S-geranylgeranyl-glutathione receptor P2RY8 (P2RY8), Homo sapiens [Q86VZ1]

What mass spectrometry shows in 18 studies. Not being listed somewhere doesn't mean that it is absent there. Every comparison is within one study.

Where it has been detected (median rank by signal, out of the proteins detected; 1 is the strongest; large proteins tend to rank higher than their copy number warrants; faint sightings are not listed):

• heart left ventricle	no. 2500 of 5500 (1 study)
• Kasumi-1 cells	no. 2600 of 4500 (1 study)
• Ramos cells	no. 3300 of 6800 (1 study)
• T cells	no. 3500 of 5400 (1 study)
• memory T cells	no. 3600 of 5500 (1 study)
• Jurkat cells	no. 4600 of 7500 (3 studies, 3100 to 4800)
• MV4-11 cells	no. 4500 of 7000 (4 studies, 1700 to 6000)
• CD4+ T cells	no. 5000 of 7700 (1 study)

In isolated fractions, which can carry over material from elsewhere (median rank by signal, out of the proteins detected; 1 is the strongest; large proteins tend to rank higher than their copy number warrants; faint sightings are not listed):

• TOM-1 cells, cell surface	no. 120 of 2300 (1 study)
• SUP-B15 cells, cell surface	no. 150 of 2300 (1 study)
• B-ALL cell lines, cell surface	no. 120 of 750 (1 study)
• REH cells, cell surface	no. 220 of 2300 (1 study)
• SEM cells, cell surface	no. 240 of 2400 (1 study)
• KOPN-8 cells, cell surface	no. 340 of 2100 (1 study)
• BJAB cells, cell surface	no. 250 of 940 (1 study)
• RS4;11 cells, cell surface	no. 740 of 2600 (1 study)

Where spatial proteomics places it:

• plasma membrane	THP-1 cells

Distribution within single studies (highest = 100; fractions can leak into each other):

• TOM-1 cells cell surface 100, SUP-B15 cells cell surface 68, REH cells cell surface 44, SEM cells cell surface 40, down to EBV B lymphoblastoid cells cell surface 4
• COG-LL-394h cells 100, MHH-CALL-2 cells 51, BE-13 cells 47, Kasumi-10 cells 39, down to Jurkat cells 13

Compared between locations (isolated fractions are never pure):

• Homo sapiens CD4+ T cells; membrane/organelle fraction vs cytosol, resting cells: 3.9× higher (n=3)
• extracellular vesicles from conditioned medium of human Jurkat cells; 30,000 g pellet vs 10,000 g pellet: 2.5× higher (n=3)
• extracellular vesicles from conditioned medium of human Jurkat cells; 100,000 g pellet vs 10,000 g pellet: 4.2× higher (n=3)

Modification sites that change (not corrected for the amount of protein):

• S324 phosphorylation (Q86VZ1): human BL-2 Burkitt lymphoma cells; 30 min anti-IgM stimulation vs unstimulated, both with DMSO solvent: 2× lower (n=2)
• S327 phosphorylation (Q86VZ1): human BL-2 Burkitt lymphoma cells; 30 min anti-IgM stimulation vs unstimulated, both with DMSO solvent: 1.4× higher (n=2)
• S332 phosphorylation (Q86VZ1): human primary CD8+ T cells; prostaglandin E2 vs untreated: 3× lower (n=5)